Title: SD17 (Receptor-like serine/threonine-protein kinase SD1-7), Arabidopsis thaliana

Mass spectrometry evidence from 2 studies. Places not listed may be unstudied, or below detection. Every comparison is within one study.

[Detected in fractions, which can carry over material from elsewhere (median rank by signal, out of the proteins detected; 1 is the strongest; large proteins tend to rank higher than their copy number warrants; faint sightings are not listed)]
  leaf apoplast, apoplastic fluid (Arabidopsis thaliana with Albugo candida): rank 490 of 2000 (1 study)

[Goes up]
  pNHP1 line vs wild type, in leaves of 28-day-old Arabidopsis thaliana plants: quantified only in pNHP1 (n=3)
  pNHP2 line vs wild type, in leaves of 28-day-old Arabidopsis thaliana plants: quantified only in pNHP2 (n=3)